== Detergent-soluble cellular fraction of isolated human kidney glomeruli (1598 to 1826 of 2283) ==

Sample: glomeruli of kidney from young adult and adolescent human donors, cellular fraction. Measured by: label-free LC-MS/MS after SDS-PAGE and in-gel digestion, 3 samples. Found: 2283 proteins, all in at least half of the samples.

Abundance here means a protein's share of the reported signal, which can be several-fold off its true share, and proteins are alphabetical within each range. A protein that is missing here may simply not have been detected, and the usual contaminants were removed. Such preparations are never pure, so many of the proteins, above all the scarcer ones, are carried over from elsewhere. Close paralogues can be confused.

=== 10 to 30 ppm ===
gene	protein
A0A087WTA8	Collagen alpha-2(I) chain
A0A0A0MRG8	bcl-2 homologous antagonist/killer
AARS1	Alanine--tRNA ligase, cytoplasmic
ABCC4	ATP-binding cassette sub-family C member 4
ABHD6	lipase
ACLY	ATP-citrate synthase
ACOX3	Peroxisomal acyl-coenzyme A oxidase 3
ACP2	Lysosomal acid phosphatase
ACP3	Prostatic acid phosphatase
AGPAT5	Agpat5 protein
AHCYL1	S-adenosylhomocysteine hydrolase-like protein 1
ALDH18A1	Delta-1-pyrroline-5-carboxylate synthase
ALG2	Alpha-1,3/1,6-mannosyltransferase ALG2
ALG6	Dolichyl pyrophosphate Man9GlcNAc2 alpha-1,3-glucosyltransferase
APEX1	DNA repair nuclease/redox regulator APEX1
APOF	Apolipoprotein F
AQP2	Aquaporin-2
ARHGAP35	Rho GTPase-activating protein 35
ARL15	cDNA FLJ77904, highly similar to Homo sapiens ADP-ribosylation factor-like 15, mRNA
ARSD	Arylsulfatase D
ATP1B2	Sodium/potassium-transporting ATPase subunit beta-2
AUP1	Uncharacterized protein DKFZp686P12272
B3GAT3	Galactosylgalactosylxylosylprotein 3-beta-glucuronosyltransferase
BET1	BET1 homolog
BGN	biglycan
C4BPA	C4b-binding protein alpha chain
C6	Complement component C6
C8orf82	UPF0598 protein C8orf82
CA1	carbonic anhydrase 1
CAMK2D	Calcium/calmodulin-dependent protein kinase type II subunit delta
CASR	Extracellular calcium-sensing receptor
CD14	Monocyte differentiation antigen CD14
CD93	cDNA FLJ60144, highly similar to Complement component C1q receptor
CDH2	Cadherin-2
CDK5RAP3	CDK5 regulatory subunit-associated protein 3
CERS4	Ceramide synthase 4
CKMT1A	Creatine kinase U-type, mitochondrial
CLPX	Uncharacterized protein DKFZp586J151
CLTRN	Collectrin
CMTM4	CKLF-like MARVEL transmembrane domain-containing protein 4
COASY	Bifunctional coenzyme A synthase
COL1A1	Collagen alpha-1(I) chain
COQ3	Ubiquinone biosynthesis O-methyltransferase, mitochondrial
CPVL	Probable serine carboxypeptidase CPVL
CRP	C-reactive protein
CSE1L	Exportin-2
CTSS	Cathepsin S
CYP7B1	Cytochrome P450 7B1
DAAM2	Disheveled-associated activator of morphogenesis 2
DAP3	Small ribosomal subunit protein mS29
DCTN2	Dynactin subunit 2
DDAH2	N(G),N(G)-dimethylarginine dimethylaminohydrolase 2
DDX3X	ATP-dependent RNA helicase DDX3X
DECR2	Peroxisomal 2,4-dienoyl-CoA reductase [(3E)-enoyl-CoA-producing]
DERA	2-deoxyribose-5-phosphate aldolase homolog (C. elegans), isoform CRA_a
DMD	Dystrophin
DNAJA2	DnaJ homolog subfamily A member 2
DNAJB1	dnaJ homolog subfamily B member 1
DNAJB12	DnaJ homolog subfamily B member 12
DYNC1I2	cDNA FLJ53290, highly similar to Cytoplasmic dynein 1 intermediate chain 2
E9PLG8	Glycosylphosphatidylinositol anchor attachment 1 protein
EFHD1	Uncharacterized protein FLJ13612
EFTUD2	cDNA FLJ44500 fis, clone UTERU3000828, highly similar to 116 kDa U5 small nuclear ribonucleoprotein component
EIF2S3	Eukaryotic translation initiation factor 2 subunit 3
EIF3C	Eukaryotic translation initiation factor 3 subunit C
EIF3E	Eukaryotic translation initiation factor 3 subunit E
EIF3M	Eukaryotic translation initiation factor 3 subunit M
EIF4A3	Eukaryotic initiation factor 4A-III
EIF6	Eukaryotic translation initiation factor 6
ELOVL1	Very long chain fatty acid elongase 1
EMC10	ER membrane protein complex subunit 10
EPB41L1	Band 4.1-like protein 1
EPB41L2	band 4.1-like protein 2
EPHB4	EPH receptor B4, isoform CRA_b
ERLIN1	Erlin-1
FABP4	Fatty acid-binding protein, adipocyte
FAM177A1	Protein FAM177A1
FAM210B	Protein FAM210B, mitochondrial
FAM241A	Uncharacterized protein FAM241A
FBLN1	Fibulin-1
FDXR	NADPH:adrenodoxin oxidoreductase, mitochondrial
FKBP1A	Peptidyl-prolyl cis-trans isomerase FKBP1A
FRMD3	FERM domain-containing protein 3
FUCA1	Tissue alpha-L-fucosidase
GARS1	Glycine--tRNA ligase
GAS2	Growth arrest-specific protein 2
GLIPR2	Golgi-associated plant pathogenesis-related protein 1
GLRX	Glutaredoxin-1
GNAO1	GO2-q chimeric G-protein
GOSR2	Golgi SNAP receptor complex member 2
GPR56	cDNA FLJ54072, highly similar to G-protein coupled receptor 56
GPX8	Glutathione peroxidase
GRPEL1	GrpE protein homolog 1, mitochondrial
HACD2	Very-long-chain (3R)-3-hydroxyacyl-CoA dehydratase 2
HLA-F	HLA class I histocompatibility antigen, alpha chain F
HMGB1	High mobility group protein B1
HPX	Hemopexin
HTATIP2	Oxidoreductase htatip2
ILDR2	Immunoglobulin-like domain-containing receptor 2
INSR	Insulin receptor
ISOC1	Isochorismatase domain-containing protein 1
ITGB2	Integrin beta
ITPRIP	Inositol 1,4,5-trisphosphate receptor-interacting protein
J3KR44	Ubiquitin thioesterase
KGD4	Alpha-ketoglutarate dehydrogenase component 4
KRT7	Keratin, type II cytoskeletal 7
LAMTOR2	Ragulator complex protein LAMTOR2
LBP	Lipopolysaccharide-binding protein
LDAH	Lipid droplet-associated hydrolase
LEPROT	Leptin receptor gene-related protein
LIPA	lipase
LRRC8C	Volume-regulated anion channel subunit LRRC8C
MAGI2	Membrane-associated guanylate kinase, WW and PDZ domain-containing protein 2
MAPK3	Mitogen-activated protein kinase
MARS1	Methionine--tRNA ligase, cytoplasmic
MAT2A	S-adenosylmethionine synthase
MCUR1	Mitochondrial calcium uniporter regulator 1
MFN2	Mitofusin-2
MGAT1	Alpha-1,3-mannosyl-glycoprotein 2-beta-N-acetylglucosaminyltransferase
MMGT1	ER membrane protein complex subunit 5
MPV17	Protein Mpv17
MPZL1	Myelin protein zero-like protein 1
MRPS9	Small ribosomal subunit protein uS9m
MSMO1	Methylsterol monooxygenase 1
MTFP1	Mitochondrial fission process protein 1
MTX3	Metaxin-3
NADK2	NAD kinase 2, mitochondrial
NAMPT	Nicotinamide phosphoribosyltransferase
NDUFAF3	NADH dehydrogenase [ubiquinone] 1 alpha subcomplex assembly factor 3
NDUFAF4	NADH dehydrogenase [ubiquinone] 1 alpha subcomplex assembly factor 4
NDUFAF6	NADH dehydrogenase (ubiquinone) complex I, assembly factor 6
NIBAN2	Protein Niban 2
NOP58	Nucleolar protein 58
NPC1	NPC intracellular cholesterol transporter 1
NQO1	NAD(P)H dehydrogenase [quinone] 1
NUCB2	Nucleobindin-2
NUDT21	Cleavage and polyadenylation-specificity factor subunit 5
OSBPL8	Oxysterol-binding protein-related protein 8
OXSR1	Serine/threonine-protein kinase OSR1
PACSIN2	Protein kinase C and casein kinase substrate in neurons 2, isoform CRA_a
PAH	phenylalanine-4-hydroxylase
PAICS	multifunctional protein ADE2
PDHX	Pyruvate dehydrogenase protein X component, mitochondrial
PGAM5	Serine/threonine-protein phosphatase PGAM5, mitochondrial
PI4KA	Phosphatidylinositol 4-kinase alpha
PIGU	cDNA FLJ58335, highly similar to GPI transamidase component PIG-U
PLD3	5'-3' exonuclease PLD3
PLIN3	Perilipin-3
PLOD1	
PLVAP	Plasmalemma vesicle-associated protein
PLXNB1	Plexin-B1
PLXND1	Plexin-D1
PMPCB	
POGLUT1	Protein O-glucosyltransferase 1
PPIF	Peptidyl-prolyl cis-trans isomerase F, mitochondrial
PPP1CB	Serine/threonine-protein phosphatase PP1-beta catalytic subunit
PRKAR1A	cAMP-dependent protein kinase type I-alpha regulatory subunit
PRPF6	Pre-mRNA-processing factor 6
PRTN3	Myeloblastin
PSMD1	26S proteasome non-ATPase regulatory subunit 1
PSMD12	26S proteasome non-ATPase regulatory subunit 12
PSMD6	26S proteasome non-ATPase regulatory subunit 6
PTER	N-acetyltaurine hydrolase
PTPN1	Tyrosine-protein phosphatase non-receptor type 1
PURA	Transcriptional activator protein Pur-alpha
RAB24	Ras-related protein Rab-24
RAB7L1	cDNA, FLJ93464, highly similar to Homo sapiens RAB7, member RAS oncogene family-like 1 (RAB7L1), mRNA
RAB8B	Ras-related protein Rab-8B
RHOG	Rho-related GTP-binding protein RhoG
RO60	RNA-binding protein RO60
RPL7A	Ribosomal protein L7a
RPS16	40S ribosomal protein S16
RUVBL2	RuvB-like 2
S100A14	Protein S100-A14
SAT2	Sat2 protein
SCRIB	protein scribble homolog
SEC24C	cDNA FLJ60345, highly similar to Protein transport protein Sec24C
SELENOF	selenoprotein F
SELT	Selenoprotein T
SERPINC1	Antithrombin-III
SFXN4	Sideroflexin-4
SIAE	Sialate O-acetylesterase
SIGMAR1	hCG20471, isoform CRA_c
SIRT3	NAD-dependent protein deacetylase sirtuin-3, mitochondrial
SKP1	s-phase kinase-associated protein 1
SLC13A2	cDNA FLJ58565, highly similar to Solute carrier family 13 member 2
SLC16A3	Monocarboxylate transporter 4
SLC16A4	Monocarboxylate transporter 5
SLC16A7	monocarboxylate transporter 2
SLC17A3	Sodium-dependent phosphate transport protein 4
SLC41A3	Solute carrier family 41 member 3
SLC43A2	cDNA FLJ90715 fis, clone PLACE1008469
SLMAP	Sarcolemmal membrane-associated protein
SMPD4	Sphingomyelin phosphodiesterase 4
SNRPD2	Small nuclear ribonucleoprotein Sm D2
SNRPG	SNRPG protein
SNX9	cDNA FLJ45417 fis, clone BRHIP3033811, highly similar to Sorting nexin-9
SPRYD7	SPRY domain-containing protein 7
SPTBN2	Spectrin beta chain, non-erythrocytic 2
SRSF3	Serine/arginine-rich-splicing factor 3
STS	Steryl-sulfatase
STX8	Syntaxin-8
TACO1	Translational activator of cytochrome c oxidase 1
TBXA2R	Thromboxane A2 receptor
TEK	Angiopoietin-1 receptor
TGFBR2	TGF-beta receptor type-2
TIMM17B	Mitochondrial import inner membrane translocase subunit Tim17-B
TIMM29	Mitochondrial import inner membrane translocase subunit Tim29
TIMP3	Metalloproteinase inhibitor 3
TMCC3	Transmembrane and coiled-coil domain family 3, isoform CRA_c
TMEM177	cDNA FLJ39571 fis, clone SKMUS2002084
TMEM266	Transmembrane protein 266
TMEM87A	
TMEM87B	Transmembrane protein 87B
TSPAN2	tetraspanin
TSPAN5	Tetraspanin-5
UBE2D3	Ubiquitin-conjugating enzyme E2 D3
UBXN4	cDNA FLJ58827, highly similar to UBX domain-containing protein 2
UGT3A1	UDP-glucuronosyltransferase 3A1
UNC93B1	Protein unc-93 homolog B1
UQCC1	Ubiquinol-cytochrome c reductase complex assembly factor 1
USP9X	ubiquitin specific peptidase 9, X-linked, isoform CRA_b
VAMP8	Vesicle-associated membrane protein 8
VARS	Valine--tRNA ligase
VMP1	Vacuole membrane protein 1
VTI1B	Vesicle transport through interaction with t-SNAREs homolog 1B
WASHC4	WASH complex subunit 4
ZADH2	Zadh2 protein
ZG16B	Zymogen granule protein 16 homolog B